## Proteins of untreated Scenedesmus subspicatus cultures, 20 h after medium addition

Scenedesmus subspicatus is a freshwater green microalga that can form multicellular colonies (coenobia) and sticky aggregates (flocs) in response to chemical cues from grazers. These cultures grew in Ebert's medium and received only extra medium, then were harvested 20 h later. The species has no fully annotated genome, so proteins were identified through related green algae and cyanobacteria, and the gene names belong to those homologs.

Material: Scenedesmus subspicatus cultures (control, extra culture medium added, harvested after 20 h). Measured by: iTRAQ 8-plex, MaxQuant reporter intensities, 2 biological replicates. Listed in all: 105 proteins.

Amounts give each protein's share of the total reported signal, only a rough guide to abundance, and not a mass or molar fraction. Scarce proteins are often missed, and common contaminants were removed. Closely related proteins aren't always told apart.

Gene name	Name	Organism	Abundance (ppm)
rbcL	Ribulose bisphosphate carboxylase large chain	Coccomyxa subellipsoidea	120000
atpB	ATP synthase subunit beta, chloroplastic	Chlamydomonas reinhardtii	78000
tufA	Elongation factor Tu, chloroplastic	Chlamydomonas reinhardtii	47000
atpA	ATP synthase subunit alpha, chloroplastic	Chlamydomonas reinhardtii	39000
CHLRE_03g206600v5	dihydroxy-acid dehydratase	Chlamydomonas reinhardtii	30000
CHLRE_17g698000v5	ATP synthase subunit beta	Chlamydomonas reinhardtii	25000
VOLCADRAFT_75999	Large subunit of isopropylmalate dehydratase	Volvox carteri	25000
VOLCADRAFT_104693	ribose-5-phosphate isomerase	Volvox carteri	24000
COCSUDRAFT_30298	14-3-3 protein	Coccomyxa subellipsoidea	22000
COCSUDRAFT_23637	EF-hand	Coccomyxa subellipsoidea	21000
VOLCADRAFT_75893	transketolase	Volvox carteri	20000
Q84RL9	phosphopyruvate hydratase	Dunaliella salina	18000
CHLNCDRAFT_19601	Fructose-bisphosphatase	Chlorella variabilis	18000
SBP	Sedoheptulose-1,7-bisphosphatase, chloroplastic	Dunaliella tertiolecta	18000
CHLRE_08g372100v5	Uncharacterized protein	Chlamydomonas reinhardtii	15000
Bathy17g01940	Uncharacterized protein	Bathycoccus prasinos	15000
VOLCADRAFT_75431	Clp R domain-containing protein	Volvox carteri	15000
hsp70B	HSP70bf	Volvox carteri	14000
hsp70C	Heat shock protein Hsp70C	Volvox carteri	13000
COCSUDRAFT_27377	4-hydroxy-3-methylbut-2-en-1-yl diphosphate synthase (ferredoxin), chloroplastic	Coccomyxa subellipsoidea	12000
COCSUDRAFT_64218	Vacuolar proton pump subunit B	Coccomyxa subellipsoidea	12000
CHLNCDRAFT_18230	Malate dehydrogenase	Chlorella variabilis	12000
CHLNCDRAFT_48528	Polyubiquitin	Chlorella variabilis	12000
CHLRE_12g516200v5	Elongation factor Tu, chloroplastic	Chlamydomonas reinhardtii	11000
VOLCADRAFT_81843	Aminotransferase class I/classII large domain-containing protein	Volvox carteri	11000
VOLCADRAFT_104783	Pyruvate dehydrogenase E1 component subunit alpha	Volvox carteri	10000
CHLNCDRAFT_30705	Tr-type G domain-containing protein	Chlorella variabilis	9600
pgk1	Phosphoglycerate kinase	Volvox carteri	9400
OSTLU_52010	Tr-type G domain-containing protein	Ostreococcus lucimarinus	9000
psbC	Photosystem II CP43 reaction center protein	Chlamydomonas reinhardtii	8800
VOLCADRAFT_105311	Uncharacterized protein	Volvox carteri	8700
PDS	Phytoene dehydrogenase	Chlamydomonas reinhardtii	8300
CHLRE_10g451900v5	threonine synthase	Chlamydomonas reinhardtii	8200
VOLCADRAFT_105291	Ribulose bisphosphate carboxylase/oxygenase activase, chloroplastic	Volvox carteri	7700
VOLCADRAFT_78720	2-isopropylmalate synthase	Volvox carteri	7500
MICPUCDRAFT_49663	Actin	Micromonas pusilla	7400
VOLCADRAFT_76956	Glucose-1-phosphate adenylyltransferase	Volvox carteri	7000
COCSUDRAFT_26002	ADP-ribosylation factor	Coccomyxa subellipsoidea	6900
COCSUDRAFT_28540	AAA ATPase	Coccomyxa subellipsoidea	6800
VOLCADRAFT_79395	Uncharacterized protein	Volvox carteri	6800
VOLCADRAFT_85406	Porphobilinogen deaminase, chloroplastic	Volvox carteri	6700
CHLRE_01g006950v5	Fructose-bisphosphate aldolase	Chlamydomonas reinhardtii	6600
COCSUDRAFT_14927	cysteine desulfurase	Coccomyxa subellipsoidea	6400
poa6	Proteasome subunit alpha type	Volvox carteri	6000
A8JHB4			5700
CHLRE_06g259900v5	F-ATPase gamma subunit	Chlamydomonas reinhardtii	5700
CHLRE_16g685550v5	Cysteine synthase	Chlamydomonas reinhardtii	5700
VOLCADRAFT_77934	NAC-A/B domain-containing protein	Volvox carteri	5700
HSP70	Heat shock protein 70a	Dunaliella salina	5600
Bathy04g04180	RNA helicase	Bathycoccus prasinos	5500
CHLRE_03g204250v5	Adenosylhomocysteinase	Chlamydomonas reinhardtii	5300
GPI	Glucose-6-phosphate isomerase	Dunaliella salina	5300
bip2	Luminal binding protein Bip2	Volvox carteri	5100
COCSUDRAFT_22252	NADH dehydrogenase [ubiquinone] flavoprotein 1, mitochondrial	Coccomyxa subellipsoidea	5100
COCSUDRAFT_36619	Carboxypeptidase	Coccomyxa subellipsoidea	5000
VOLCADRAFT_80122	AAA+ ATPase domain-containing protein	Volvox carteri	4900
rpl12	Large ribosomal subunit protein bL12c	Tetradesmus obliquus	4900
CHLRE_03g189250v5	Uncharacterized protein	Chlamydomonas reinhardtii	4700
psbD	Photosystem II D2 protein	Chlamydomonas reinhardtii	4700
CHLRE_08g364800v5	phosphoribosylformylglycinamidine synthase	Chlamydomonas reinhardtii	4600
MICPUCDRAFT_44976	RuvB-like helicase	Micromonas pusilla	4600
ALDCHL	Fructose-bisphosphate aldolase 1, chloroplastic	Chlamydomonas reinhardtii	4500
dld2	Dihydrolipoamide dehydrogenase plastid	Volvox carteri	4200
CHLRE_17g726750v5	Phospho-2-dehydro-3-deoxyheptonate aldolase	Chlamydomonas reinhardtii	4100
CHLRE_03g172000v5	3-oxoacyl-[acyl-carrier-protein] reductase	Chlamydomonas reinhardtii	4100
OSTLU_39943	Phosphomannomutase	Ostreococcus lucimarinus	4000
MICPUCDRAFT_47473	Ribulose-phosphate 3-epimerase	Micromonas pusilla	3900
PK	Pyruvate kinase	Dunaliella salina	3700
secA	Protein translocase subunit SecA, chloroplastic	Microcystis aeruginosa	3700
COCSUDRAFT_53181	pyridoxal 5'-phosphate synthase (glutamine hydrolyzing)	Coccomyxa subellipsoidea	3600
petB	Cytochrome b6	Chlamydomonas reinhardtii	3500
bip1	Luminal binding protein Bip1	Volvox carteri	3500
CHLRE_17g724350v5	Proteasome subunit alpha type	Chlamydomonas reinhardtii	3400
CHLNCDRAFT_37143	glutamate-1-semialdehyde 2,1-aminomutase	Chlorella variabilis	3200
COCSUDRAFT_30477	Large ribosomal subunit protein uL23c	Coccomyxa subellipsoidea	3200
VOLCADRAFT_73112	Histidine kinase/HSP90-like ATPase domain-containing protein	Volvox carteri	3100
ponA	RuvB-like helicase	Volvox carteri	3100
CHLNCDRAFT_36797	diaminopimelate epimerase	Chlorella variabilis	2900
CHLNCDRAFT_37654	Glucose-1-phosphate adenylyltransferase	Chlorella variabilis	2900
CHLRE_01g050950v5	Geranylgeranyl diphosphate reductase, chloroplastic	Chlamydomonas reinhardtii	2700
Bathy17g02170	Elongation factor G, chloroplastic	Bathycoccus prasinos	2600
COCSUDRAFT_22625	glutamate synthase (ferredoxin)	Coccomyxa subellipsoidea	2600
VOLCADRAFT_110055	GTP-binding nuclear protein	Volvox carteri	2600
VOLCADRAFT_106292	Probable glutamyl endopeptidase, chloroplastic	Volvox carteri	2500
psbA	Photosystem II protein D1	Chlamydomonas reinhardtii	2500
VOLCADRAFT_79418	Mg-protoporphyrin IX chelatase	Volvox carteri	2400
psaC	Photosystem I iron-sulfur center	Chlamydomonas reinhardtii	2400
CHLNCDRAFT_49269	Glyceraldehyde-3-phosphate dehydrogenase	Chlorella variabilis	2300
psbF	Cytochrome b559 subunit beta	Tetradesmus obliquus	2100
VOLCADRAFT_72683	Delta-aminolevulinic acid dehydratase	Volvox carteri	2000
rps12	40S ribosomal protein S12	Volvox carteri	2000
ctpA	C-terminal processing peptidase, chloroplastic	Tetradesmus obliquus	1900
CHLNCDRAFT_59809	Uncharacterized protein	Chlorella variabilis	1900
CHLRE_01g015350v5	NADPH-protochlorophyllide oxidoreductase	Chlamydomonas reinhardtii	1900
CHLNCDRAFT_140567	Biotin carboxylase	Chlorella variabilis	1900
A8I972			1800
SQD1	UDP-sulfoquinovose synthase	Chlamydomonas reinhardtii	1700
A8IP17			1700
psbB	Photosystem II CP47 reaction center protein	Tetradesmus obliquus	1700
sdh1	Succinate dehydrogenase [ubiquinone] flavoprotein subunit, mitochondrial	Volvox carteri	1600
VOLCADRAFT_107448	Glycine cleavage system P protein	Volvox carteri	1400
VOLCADRAFT_83109	Protoporphyrinogen oxidase	Volvox carteri	1400
COCSUDRAFT_27251	plant cystathionine gamma-synthase	Coccomyxa subellipsoidea	1000
CHLRE_17g720050v5	AAA+ ATPase domain-containing protein	Chlamydomonas reinhardtii	990
CHLNCDRAFT_25481	anthranilate synthase	Chlorella variabilis	730

The Rubisco large subunit, the chloroplast ATP synthase alpha and beta subunits, and chloroplast elongation factor Tu lead the list, as expected for a photosynthesising alga. Calvin cycle enzymes such as transketolase, fructose-bisphosphatase and sedoheptulose-1,7-bisphosphatase rank high. Several enzymes of branched-chain amino acid synthesis also rank high, including dihydroxy-acid dehydratase, isopropylmalate dehydratase and 2-isopropylmalate synthase.